**TRIM71 – E3 ubiquitin-protein ligase TRIM71, Homo sapiens [Q2Q1W2]**

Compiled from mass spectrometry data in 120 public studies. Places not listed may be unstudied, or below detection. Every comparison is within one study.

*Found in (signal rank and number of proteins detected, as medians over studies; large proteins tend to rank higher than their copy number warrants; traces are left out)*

• fibroblastic foci	rank 150 of 2700 (1 study)
• cortical neurons	rank 170 of 2200 (1 study)
• iPS cells	rank 350 of 3400 (5 studies, 260 to 1400)
• honeycomb cyst airway	rank 400 of 3500 (1 study)
• embryonic stem cells	rank 570 of 7100 (6 studies, 170 to 1000)
• stem cell-derived cerebral organoids	rank 540 of 5600 (1 study)
• induced pluripotent stem cells	rank 640 of 7000 (20 studies, middle half 550 to 820)
• H9 embryonic stem cells	rank 600 of 4600 (1 study)
• iPSC-derived cardiomyocyte differentiation culture	rank 700 of 4400 (1 study)
• embryoid bodies	rank 910 of 7200 (1 study)
• trophectoderm-like cells	rank 1000 of 8600 (1 study)
• ChiPS4 cells	rank 690 of 3900 (1 study)
• iPSC-derived cardiac cells	rank 980 of 6800 (1 study)
• induced neurons	rank 910 of 5900 (5 studies, 520 to 1700)
• skull	rank 880 of 5100 (1 study)
• NT2-D1 cells	rank 870 of 4800 (1 study)
• vertebra	rank 950 of 5700 (1 study)
• Huh7 cells (Homo sapiens with MERS coronavirus)	rank 1100 of 6900 (1 study)
• NT2 cells	rank 1100 of 6100 (2 studies, 960 to 1200)
• iPSC-derived cardiomyocytes	rank 1100 of 6200 (3 studies, 760 to 1500)
• pluripotent stem cells	rank 1100 of 5600 (1 study)
• neural progenitor cells	rank 1300 of 7500 (2 studies, 810 to 1800)
• neural stem cells	rank 1400 of 8400 (2 studies, 780 to 2000)
• 2102Ep cells	rank 890 of 3200 (1 study)
• pelvis	rank 1200 of 5400 (1 study)
• iPSC-derived midbrain progenitor cells	rank 1500 of 6700 (1 study)
• 1411H cells	rank 820 of 2100 (1 study)
• iPSC-derived neurons	rank 1500 of 6800 (6 studies, 620 to 3600)
• foreskin fibroblasts	rank 1800 of 9000 (1 study)
• Huh7 cells (Homo sapiens with SARS coronavirus)	rank 1600 of 6500 (1 study)
• germinal vesicle oocytes	rank 1500 of 6000 (1 study)
• neural stem cell spheroids	rank 1000 of 2600 (1 study)
• 2-cell embryo	rank 1600 of 6100 (1 study)
• pelvis bone marrow	rank 1500 of 5500 (1 study)
• hESC-derived organoids	rank 1700 of 7200 (1 study)
• oocytes	rank 940 of 1900 (1 study)
• iPSC-derived neuronal cells	rank 1900 of 7600 (1 study)
• naive pluripotent stem cells	rank 1500 of 4300 (1 study)
• induced hepatocytes	rank 1700 of 5900 (1 study)
• Huh7 cells	rank 2200 of 7900 (6 studies, 1300 to 3700)
• HepG2 cells	rank 2100 of 6700 (17 studies, middle half 1600 to 2500)
• brainstem organoids	rank 1400 of 3000 (1 study)
• skull bone marrow	rank 1800 of 4300 (1 study)
• blastocyst	rank 2200 of 5800 (1 study)
• Huh7 cells (Homo sapiens with Severe acute respiratory syndrome coronavirus 2)	rank 2800 of 7600 (1 study)
• iPSC-derived myoblasts	rank 2700 of 5700 (1 study)
• iPSC-derived endothelial cells	rank 3000 of 6700 (1 study)
• HepAD38 cells	rank 2500 of 4400 (1 study)
• BeWo b30 cells	rank 2300 of 3400 (1 study)
• cardiac organoids	rank 3200 of 6600 (1 study)
• Caco-2 cells (Homo sapiens with Severe acute respiratory syndrome coronavirus 2)	rank 3100 of 6100 (2 studies, 1700 to 4500)
• trophoblast stem cells	rank 2800 of 4400 (1 study)
• iPSC-derived neural cells	rank 3900 of 8300 (1 study)
• VL-17A cells	rank 3400 of 6100 (1 study)
• Caco-2 cells	rank 3400 of 5800 (2 studies, 2300 to 4500)
• 293T cells (Homo sapiens with Severe acute respiratory syndrome coronavirus 2)	rank 4100 of 7600 (1 study)
• 293T cells	rank 4100 of 7600 (1 study)
• iPSC-derived dopaminergic neurons	rank 4600 of 8800 (1 study)
• lentoid bodies	rank 4700 of 8700 (1 study)
• THP-1 cells	rank 4100 of 6400 (1 study)
• HAP1 cells	rank 4800 of 7100 (1 study)
• KBM-7 cells	rank 5000 of 7500 (1 study)
• A2780 cells	rank 5100 of 7600 (2 studies, 4900 to 5200)
• HEK293T cells	rank 5200 of 8000 (2 studies, 4100 to 6400)

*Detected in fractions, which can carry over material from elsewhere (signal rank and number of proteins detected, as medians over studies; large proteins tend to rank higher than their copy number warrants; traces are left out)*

• iPSC-derived cortical neurons, insoluble fraction	rank 620 of 3200 (1 study)
• virions (Zaire ebolavirus with Homo sapiens)	rank 720 of 3300 (1 study)
• NCCIT cells, membranes	rank 880 of 3400 (1 study)
• naive pluripotent stem cells, chromatin	rank 1200 of 5600 (1 study)
• Huh7 cells, cytoplasm	rank 1200 of 5700 (1 study)

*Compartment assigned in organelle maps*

• ribosome	iNeurons

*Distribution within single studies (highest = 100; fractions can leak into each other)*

• CAL-51 cells 100, HCC1143 cells 22, HCC1419 cells 13, HCC38 cells 11, down to MCF7 cells 10
• induced pluripotent stem cells 100, embryoid bodies 73, foreskin fibroblasts 14
• induced pluripotent stem cells 100, HT-29 cells 9, RKO cells 5
• embryonic stem cells 100, embryoid bodies 82, foreskin fibroblasts 37
• embryonic stem cells 100, embryoid bodies 70, foreskin fibroblasts 29
• CCRF-SB cells 100, ALL-SIL cells 77, COG-LL-356h cells 59, DND-41 cells 29, down to HPB-ALL cells 7
• embryonic stem cells 100, 2102Ep cells 67
• induced pluripotent stem cells 100, iPSC-derived endothelial cells 25
• Huh7 cells 100, HuH-6 cells 95, HepG2 cells 81, PLC/PRF/5 cells 39, down to HLF cells 1
• HepG2 cells 100, RKO cells 1, Jurkat cells 1, MCF7 cells 1, down to LNCaP cells 1
• Huh7 cells 100, Huh-6 cells 95, HepG2 cells 81, PLC/PRF/5 cells 38, down to HLF cells 1

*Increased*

• ATG12 knockout vs wild type, in day-12 induced neurons derived from human H9 embryonic stem cells: 1.4-fold (n=3)
• iPSC 201B7 vs parental dermal fibroblasts, in human induced pluripotent stem cells 201B7 vs human dermal fibroblasts HDF1388 in culture: quantified only in iPSC (n=3)
• day 15 of differentiation vs day 0, wild type, in human LUHMES cells differentiated towards neurons in culture: 1.8-fold (n=3)

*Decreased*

• day 25 vs day 0 of differentiation, in human cerebral organoids derived from stem cells: 2.6-fold (n=4)
• day 43 vs day 0 of differentiation, in human cerebral organoids derived from stem cells: 4.2-fold (n=4)
• day 70 vs day 0 of differentiation, in human cerebral organoids derived from stem cells: 4.4-fold (n=4)
• day 120 vs day 0 of differentiation, in human cerebral organoids derived from stem cells: 4.4-fold (n=4)
• cortical organoids (IDMA medium) vs undifferentiated iPSCs, in 10-week cortical organoids differentiated from human induced pluripotent stem cells vs human induced pluripotent stem cells (UCLiOO017-A-1 line): quantified only in iPSC (n=3)
• embryoid bodies vs iPSCs, in embryoid bodies differentiated from human hi12 iPSCs vs human hi12 induced pluripotent stem cells: 1.4-fold (n=3)
• embryoid body differentiation vs undifferentiated stem cells, in embryoid bodies differentiated from human HS980 embryonic stem cells vs human HS980 embryonic stem cells: 1.4-fold (n=3)
• DAP5 shRNA knockdown vs non-targeting shRNA, in human H9 embryonic stem cells grown on Matrigel after passage on mouse feeder fibroblasts: 1.7-fold (n=4)
• chronic heat stress 39 °C for 1 day vs 37 °C, wild type, in human HEK293T cells: 1.7-fold (n=3)
• chronic heat stress 39 °C for 4 days vs 37 °C, Hsp90α knockout, in human HEK293T cells: 2-fold (n=3)
• abasic-modified miR-34a vs negative control siRNA, in human HEK293T cells: 1.3-fold (n=5)
• MG132 vs DMSO in complete medium, in human HEK293T cells: 2.6-fold (n=4)
• MG132 vs DMSO in cysteine-free medium, in human HEK293T cells: 1.7-fold (n=4)
• day 12 of hepatogenic differentiation vs day 0 undifferentiated, in human induced pluripotent stem cells undergoing hepatogenic differentiation: 2.8-fold (n=4)
• day 12 of HC3X differentiation vs day 0 undifferentiated, in human induced pluripotent stem cells undergoing hepatogenic differentiation: 3.6-fold (n=4)
• induced hepatocytes vs iPSCs, both control, in induced hepatocytes differentiated from human iPSCs in culture vs human induced pluripotent stem cells: 2.2-fold (n=5)
• Ngn2-induced neurons (18 days) vs hiPSCs, in human hiPSC-derived Ngn2-induced neurons vs human hiPSCs: 3.9-fold (n=2)
• day 1 vs day 0 of neuronal differentiation, in H9 human embryonic stem cells differentiating into induced neurons by NGN2 induction: 1.5-fold (n=2)
• day 2 vs day 0 of neuronal differentiation, in H9 human embryonic stem cells differentiating into induced neurons by NGN2 induction: 1.7-fold (n=2)
• day 4 vs day 0 of neuronal differentiation, in H9 human embryonic stem cells differentiating into induced neurons by NGN2 induction: 1.6-fold (n=2)
• day 6 vs day 0 of neuronal differentiation, in H9 human embryonic stem cells differentiating into induced neurons by NGN2 induction: 1.7-fold (n=2); this study has 3 more such comparisons
• day 40 neurons vs undifferentiated iPSCs, in human iPSC-derived NGN2-induced glial-free excitatory neurons (igNeurons) differentiated from iPSCs: 4.2-fold (n=3)
• day 60 vs day 5 of maturation, wild type, in human iPSC-derived cardiomyocytes: 13-fold (n=3)
• day 60 vs day 5 of maturation, cTnC D65A mutant, in human iPSC-derived cardiomyocytes: 21-fold (n=3)
• iPSC-derived endothelial cells (day 21) vs undifferentiated iPSCs, in human iPSC-derived endothelial cells vs human induced pluripotent stem cells: 3.8-fold (n=3)
• day 17 of differentiation vs day 0, in human induced pluripotent stem cells differentiated into keratinocytes in culture: 9-fold (n=5)
• day 28 of neuronal differentiation vs undifferentiated iPSCs, in human KOLF2.1J iPSCs differentiated into neurons in culture: 2.4-fold (n=5)
• day 4 of differentiation vs day 0 iPSCs, in human Ff-I01 iPSCs differentiated into hepatocyte-like cells in 2D culture: 1.6-fold (n=2)
• day 7 of differentiation vs day 0 iPSCs, in human Ff-I01 iPSCs differentiated into hepatocyte-like cells in 2D culture: 2-fold (n=3)
• day 13 of differentiation vs day 0 iPSCs, in human Ff-I01 iPSCs differentiated into hepatocyte-like cells in 2D culture: 1.7-fold (n=3)
• day 17 of differentiation vs day 0 iPSCs, in human Ff-I01 iPSCs differentiated into hepatocyte-like cells in 2D culture: 4.4-fold (n=2)
• day 21 of differentiation vs day 0 iPSCs, in human Ff-I01 iPSCs differentiated into hepatocyte-like cells in 2D culture: 5.1-fold (n=3)
• day 59 duct-like organoids vs day 13 pancreatic progenitors, in pancreatic cells differentiated in vitro from human embryonic stem cell line HUES8: 2.7-fold (n=3)
• 8 days vs 0 min of differentiation, in human pluripotent stem cells differentiating into cerebral organoids: 1.6-fold (n=4)

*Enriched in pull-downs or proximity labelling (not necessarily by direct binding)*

• wild-type ZFP36L1-APEX2 pull-down vs GFP-APEX2 control, in streptavidin pull-downs of APEX2-labelled proteins from human HEK293T cells expressing APEX2 fusion constructs: 2.4-fold (n=3)
• Pt1 RNA bait pull-down vs scrambled RNA bait pull-down, in RNA bait pull-downs on oligo(dT) beads from human HEK293T cell lysate: 3-fold (n=3)
• HA-tagged IGF2BP2 pull-down vs empty-vector control pull-down, mock-infected, in anti-HA pull-downs from human Huh7.5 hepatoma cells: quantified only in IGF2BP2 mock (n=5)
• HA-tagged IGF2BP2 pull-down vs empty-vector control pull-down, Zika virus-infected, in anti-HA pull-downs from human Huh7.5 hepatoma cells: quantified only in IGF2BP2 ZIKV (n=5)
• MBD3-3xFLAG pull-down vs untagged control pull-down, in anti-FLAG pull-downs from nuclear extract of human induced pluripotent stem cells: quantified only in MBD3-FLAG (n=3)
• CEP63 pull-down vs no-antibody control, DMSO-treated, in centrosome-bait immunoprecipitates from iPSC-derived human neural stem cells (day 15): quantified only in CEP63 DMSO (n=4)

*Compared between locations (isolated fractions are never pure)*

• embryonal carcinoma cells vs foreskin fibroblasts, in Homo sapiens: quantified only in EC cells (n=3)
• embryonic stem cells vs foreskin fibroblasts, in Homo sapiens: quantified only in hESCs (n=3)
• fibroblasts vs embryonic stem cells, in Homo sapiens: 4.7-fold lower (n=3)
• fibroblasts vs iPSCs, in Homo sapiens: 6.8-fold lower (n=3)
• foreskin fibroblasts vs H9 embryonic stem cells, in Homo sapiens: 2.7-fold lower (n=3)
• foreskin fibroblasts vs HS980 embryonic stem cells, in Homo sapiens: 3.4-fold lower (n=3)
• HepG2 cells vs PH5CH hepatocytes, in Homo sapiens: quantified only in HepG2 (n=3)
• HT-29 cells vs iPSCs, in Homo sapiens: 11-fold lower (n=3)
• HUVECs vs iPSCs, in Homo sapiens: quantified only in iPSC (n=3)
• hiPS cells vs HEK293 cells, both carrying inducible KRAB-dCas9, in Homo sapiens: 110-fold higher (n=3)
• RKO cells vs iPSCs, in Homo sapiens: 18-fold lower (n=3)
• skull vs pelvis, in Homo sapiens: 1.7-fold higher (n=15)

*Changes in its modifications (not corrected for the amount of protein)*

• K385 acetylation (Q2Q1W2): HDAC3 knockout with catalytically inactive HDAC3 vs wild type, in human HAP1 cells: 4.6-fold higher (n=3)
• K634 acetylation (Q2Q1W2): HDAC3 knockout with catalytically inactive HDAC3 vs wild type, in human HAP1 cells: 3-fold higher (n=3)
• K88 acetylation (Q2Q1W2): HDAC3 knockout with catalytically inactive HDAC3 vs wild type, in human HAP1 cells: 3-fold higher (n=3)
• S147 phosphorylation (Q2Q1W2): 8 days vs 0 min of differentiation, in human pluripotent stem cells differentiating into cerebral organoids: 2.1-fold lower (n=4)
• S187 phosphorylation (Q2Q1W2): 4 days vs 0 min of differentiation, in human pluripotent stem cells differentiating into cerebral organoids: 1.4-fold lower (n=4)
• S187 phosphorylation (Q2Q1W2): 8 days vs 0 min of differentiation, in human pluripotent stem cells differentiating into cerebral organoids: 1.6-fold lower (n=4)